OsI_33538, 40S ribosomal protein S17, Oryza sativa

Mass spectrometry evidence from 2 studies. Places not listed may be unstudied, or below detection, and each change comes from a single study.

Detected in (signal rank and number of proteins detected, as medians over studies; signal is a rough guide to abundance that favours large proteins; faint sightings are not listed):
- leaf — rank 4100 of 10000 (1 study)

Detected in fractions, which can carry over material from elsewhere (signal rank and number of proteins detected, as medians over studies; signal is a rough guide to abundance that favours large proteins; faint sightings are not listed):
- leaf sheath, plasma membrane — rank 280 of 1900 (1 study)
- etiolated seedling, plasma membrane — rank 320 of 1500 (1 study)
- leaf, plasma membrane — rank 400 of 2000 (1 study)